Agbl2, Cytosolic carboxypeptidase 2, Mus musculus

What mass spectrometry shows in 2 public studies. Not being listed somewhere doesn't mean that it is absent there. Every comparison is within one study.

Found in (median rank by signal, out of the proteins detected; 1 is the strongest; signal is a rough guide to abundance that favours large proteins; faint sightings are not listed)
* round spermatids — rank 4800 of 7000 (1 study)

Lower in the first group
* bleomycin (21 days) vs PBS, in wild type — lung of adult C57BL/6J mice — 1.9-fold (n=3)
* round spermatids vs late diplotene spermatocytes — sorted male germ cells from mouse testis — 2.9-fold (n=3)